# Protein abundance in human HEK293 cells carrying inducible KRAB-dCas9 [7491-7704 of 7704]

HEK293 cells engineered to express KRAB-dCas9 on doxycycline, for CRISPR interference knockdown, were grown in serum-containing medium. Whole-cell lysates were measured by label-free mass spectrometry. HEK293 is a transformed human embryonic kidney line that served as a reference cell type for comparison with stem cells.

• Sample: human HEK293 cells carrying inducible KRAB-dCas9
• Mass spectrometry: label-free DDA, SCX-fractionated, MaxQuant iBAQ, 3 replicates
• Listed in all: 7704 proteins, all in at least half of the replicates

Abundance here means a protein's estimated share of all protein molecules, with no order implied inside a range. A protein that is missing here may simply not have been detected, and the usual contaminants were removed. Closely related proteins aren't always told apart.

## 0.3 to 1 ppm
ADAM22 (Disintegrin and metalloproteinase domain-containing protein 22); ADCY3 (Adenylate cyclase type 3); AHDC1 (Transcription factor Gibbin); ARHGEF5 (Rho guanine nucleotide exchange factor 5); CASKIN2 (Caskin-2); INPP5F (Phosphatidylinositide phosphatase SAC2); PIEZO1 (Piezo-type mechanosensitive ion channel component 1).

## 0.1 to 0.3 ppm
ABAT (4-aminobutyrate aminotransferase, mitochondrial); ABL1 (Tyrosine-protein kinase ABL1); ADGRL1 (Adhesion G protein-coupled receptor L1); AMPH (Amphiphysin); ANKRD11 (Ankyrin repeat domain-containing protein 11); ARHGAP10 (Rho GTPase-activating protein 10); ARHGAP21 (Rho GTPase-activating protein 21); ARHGAP26 (Rho GTPase-activating protein 26).
ARHGAP32 (Rho GTPase-activating protein 32); ARHGEF9 (Rho guanine nucleotide exchange factor 9); ARMCX4 (Armadillo repeat-containing X-linked protein 4); ATF6B (Cyclic AMP-dependent transcription factor ATF-6 beta); ATL1 (Atlastin-1); ATP13A2 (Polyamine-transporting ATPase 13A2); ATP7B (Copper-transporting ATPase 2); AUTS2 (Autism susceptibility gene 2 protein).
BAZ2B (Bromodomain adjacent to zinc finger domain protein 2B); BLTP2 (Bridge-like lipid transfer protein family member 2); BRCA2 (Breast cancer type 2 susceptibility protein); BRSK2 (Serine/threonine-protein kinase BRSK2); BRWD1 (Bromodomain and WD repeat-containing protein 1); BRWD3 (Bromodomain and WD repeat-containing protein 3); BTRC (F-box/WD repeat-containing protein 1A); C2CD3 (C2 domain-containing protein 3).
C2CD4C (C2 calcium-dependent domain-containing protein 4C); CACNA2D2 (Voltage-dependent calcium channel subunit alpha-2/delta-2); CCDC168 (Leucine-rich repeat transmembrane protein CCDC168); CEP104 (Centrosomal protein of 104 kDa); CEP85L (Centrosomal protein of 85 kDa-like); CEP95 (Centrosomal protein of 95 kDa); CHD9 (Chromodomain-helicase-DNA-binding protein 9); CHSY1 (Chondroitin sulfate synthase 1).
CNNM4 (Metal transporter CNNM4); CPAP (Centrosomal P4.1-associated protein); CRAMP1 (Protein cramped-like); CRYBG3 (Very large A-kinase anchor protein); CSNK1G1 (Casein kinase I isoform gamma-1); CSPP1 (Centrosome and spindle pole-associated protein 1); CTC1 (CST complex subunit CTC1); CTTNBP2 (Cortactin-binding protein 2).
CUL7 (Cullin-7); CYRIA (CYFIP-related Rac1 interactor A); DCLRE1A (DNA cross-link repair 1A protein); DDX12P (Putative ATP-dependent DNA helicase DDX12); DEPDC5 (GATOR1 complex protein DEPDC5); DEPDC7 (DEP domain-containing protein 7); DLG5 (Disks large homolog 5); DMD (Dystrophin).
DMXL2 (DmX-like protein 2); DNAH5 (Dynein axonemal heavy chain 5); DOCK9 (Dedicator of cytokinesis protein 9); DOP1B (Protein DOP1B); DSE (Dermatan-sulfate epimerase); DZIP3 (E3 ubiquitin-protein ligase DZIP3); ELMO1 (Engulfment and cell motility protein 1); EPC1 (Enhancer of polycomb homolog 1).
EPM2AIP1 (EPM2A-interacting protein 1); EXTL3 (Exostosin-like 3); FAM135A (Protein FAM135A); FAT1 (Protocadherin Fat 1); FBN2 (Fibrillin-2); FCSK (L-fucose kinase); FERMT1 (Fermitin family homolog 1); FIGN (Fidgetin).
FNIP1 (Folliculin-interacting protein 1); GALNT10 (Polypeptide N-acetylgalactosaminyltransferase 10); GBA2 (Non-lysosomal glucosylceramidase); GLI3 (Transcriptional activator GLI3); GRB7 (Growth factor receptor-bound protein 7); GREB1L (GREB1-like protein); GRK3 (G protein-coupled receptor kinase 3); HECW2 (E3 ubiquitin-protein ligase HECW2).
HERC3 (Probable E3 ubiquitin-protein ligase HERC3); HSPG2 (Basement membrane-specific heparan sulfate proteoglycan core protein); IPPK (Inositol-pentakisphosphate 2-kinase); ITGA1 (Integrin alpha-1); ITGA3 (Integrin alpha-3); KAT6B (Histone acetyltransferase KAT6B); KIF13A (Kinesin-like protein KIF13A); KIF3C (Kinesin-like protein KIF3C).
KIT (Mast/stem cell growth factor receptor Kit); KLHL25 (Kelch-like protein 25); LARGE1 (Xylosyl- and glucuronyltransferase LARGE1); LIMK1 (LIM domain kinase 1); LMTK2 (Serine/threonine-protein kinase LMTK2); LRP4 (Low-density lipoprotein receptor-related protein 4); LRRC8D (Volume-regulated anion channel subunit LRRC8D); LTBP1 (Latent-transforming growth factor beta-binding protein 1).
MAP3K5 (Mitogen-activated protein kinase kinase kinase 5); MAPK6 (Mitogen-activated protein kinase 6); MARK4 (MAP/microtubule affinity-regulating kinase 4); MCM9 (DNA helicase MCM9); MED13L (Mediator of RNA polymerase II transcription subunit 13-like); MEGF8 (Multiple epidermal growth factor-like domains protein 8); MME (Neprilysin); MMP25 (Matrix metalloproteinase-25).
MOCS1 (Molybdenum cofactor biosynthesis protein 1); MTHFR (Methylenetetrahydrofolate reductase (NADPH)); NAV2 (Neuron navigator 2); NBEAL1 (Neurobeachin-like protein 1); NBEAL2 (Neurobeachin-like protein 2); NEDD4 (E3 ubiquitin-protein ligase NEDD4); NPHP3 (Nephrocystin-3); PARP4 (Protein mono-ADP-ribosyltransferase PARP4).
PCDH1 (Protocadherin-1); PCNX3 (Pecanex-like protein 3); PDE10A (cAMP and cAMP-inhibited cGMP 3',5'-cyclic phosphodiesterase 10A); PDE5A (cGMP-specific 3',5'-cyclic phosphodiesterase); PHLDB1 (Pleckstrin homology-like domain family B member 1); PHLPP1 (PH domain leucine-rich repeat-containing protein phosphatase 1); PLCXD1 (PI-PLC X domain-containing protein 1); PLEKHG2 (Pleckstrin homology domain-containing family G member 2).
PPFIBP2 (Liprin-beta-2); PPP1R37 (Protein phosphatase 1 regulatory subunit 37); PPRC1 (Peroxisome proliferator-activated receptor gamma coactivator-related protein 1); PREX2 (Phosphatidylinositol 3,4,5-trisphosphate-dependent Rac exchanger 2 protein); PRKCZ (Protein kinase C zeta type); PTPN3 (Tyrosine-protein phosphatase non-receptor type 3); PTPRU (Receptor-type tyrosine-protein phosphatase U); PTPRZ1 (Receptor-type tyrosine-protein phosphatase zeta).
RANBP17 (Ran-binding protein 17); RERE (Arginine-glutamic acid dipeptide repeats protein); RESF1 (Retroelement silencing factor 1); REV3L (DNA polymerase zeta catalytic subunit); RGP1 (RAB6A-GEF complex partner protein 2); RIC1 (Guanine nucleotide exchange factor subunit RIC1); RIPK4 (Receptor-interacting serine/threonine-protein kinase 4); RTEL1 (Regulator of telomere elongation helicase 1).
SARDH (Sarcosine dehydrogenase, mitochondrial); SCAPER (S phase cyclin A-associated protein in the endoplasmic reticulum); SDK2 (Protein sidekick-2); SIPA1L1 (Signal-induced proliferation-associated 1-like protein 1); SIPA1L3 (Signal-induced proliferation-associated 1-like protein 3); SLC25A25 (Mitochondrial adenyl nucleotide antiporter SLC25A25); SLC35A2 (UDP-galactose translocator); SLF1 (SMC5-SMC6 complex localization factor protein 1).
SLFN13 (Schlafen family member 13); SLX4 (Structure-specific endonuclease subunit SLX4); SPATA2 (Spermatogenesis-associated protein 2); ST3GAL2 (CMP-N-acetylneuraminate-beta-galactosamide-alpha-2,3-sialyltransferase 2); STK36 (Serine/threonine-protein kinase 36); SYN1 (Synapsin-1); TANC2 (Protein TANC2); TBC1D8 (TBC1 domain family member 8).
TCF4 (Transcription factor 4); TET1 (Methylcytosine dioxygenase TET1); TET2 (Methylcytosine dioxygenase TET2); THAP9 (DNA transposase THAP9); THEMIS2 (Protein THEMIS2); TMEM131L (Transmembrane protein 131-like); TNRC18 (Trinucleotide repeat-containing gene 18 protein); TRIM36 (E3 ubiquitin-protein ligase TRIM36).
TRMT44 (Probable tRNA (uracil-O(2)-)-methyltransferase); TRPM4 (Transient receptor potential cation channel subfamily M member 4); TSHZ3 (Teashirt homolog 3); TTC28 (Tetratricopeptide repeat protein 28); TTN (Titin); TXNDC11 (Thioredoxin domain-containing protein 11); TYRO3 (Tyrosine-protein kinase receptor TYRO3); UBOX5 (RING finger protein 37).
ULK1 (Serine/threonine-protein kinase ULK1); UNC13B (Protein unc-13 homolog B); USP6NL (USP6 N-terminal-like protein); UVSSA (UV-stimulated scaffold protein A); VCAN (Versican core protein); VPS13B (Intermembrane lipid transfer protein VPS13B); WDFY3 (WD repeat and FYVE domain-containing protein 3); WWC2 (Protein WWC2).
ZCCHC14 (Zinc finger CCHC-type containing 14); ZEB2 (Zinc finger E-box-binding homeobox 2); ZFPM2 (Zinc finger protein ZFPM2); ZNF217 (Zinc finger protein 217); ZNF329 (Zinc finger protein 329); ZNF33A/ZNF33B (Zinc finger protein 33A); ZNF423 (Zinc finger protein 423); ZNF521 (Zinc finger protein 521).
ZNF608 (Zinc finger protein 608); ZNF746 (Zinc finger protein 746); ZNF850 (Zinc finger protein 850); ZSCAN12 (Zinc finger and SCAN domain-containing protein 12); ZSCAN2 (Zinc finger and SCAN domain-containing protein 2); ZYG11A (Protein zyg-11 homolog A).

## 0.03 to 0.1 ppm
ANKRD26 (Ankyrin repeat domain-containing protein 26); ARAP3 (Arf-GAP with Rho-GAP domain, ANK repeat and PH domain-containing protein 3); ARHGAP23 (Rho GTPase-activating protein 23); ASH1L (Histone-lysine N-methyltransferase ASH1L); CCDC88C (Protein Daple); CELSR2 (Cadherin EGF LAG seven-pass G-type receptor 2); CEP250 (Centrosome-associated protein CEP250); EPHB2 (Ephrin type-B receptor 2); FAM83G (Protein FAM83G); FBH1 (F-box DNA helicase 1); FBN3 (Fibrillin-3); FREM2 (FRAS1-related extracellular matrix protein 2); ITGA7 (Integrin alpha-7); ITPR3 (Inositol 1,4,5-trisphosphate-gated calcium channel ITPR3); KIAA0586 (Protein TALPID3); LAMA5 (Laminin subunit alpha-5); LCP1 (Plastin-2); PLXNB1 (Plexin-B1); RGPD6 (RANBP2 like and GRIP domain containing 6); SHANK2 (SH3 and multiple ankyrin repeat domains protein 2); SORBS2 (Sorbin and SH3 domain-containing protein 2); TECPR2 (Tectonin beta-propeller repeat-containing protein 2); VPS13D (Intermembrane lipid transfer protein VPS13D); ZFHX3 (Zinc finger homeobox protein 3).

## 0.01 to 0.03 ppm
PLEKHA6 (Pleckstrin homology domain-containing family A member 6).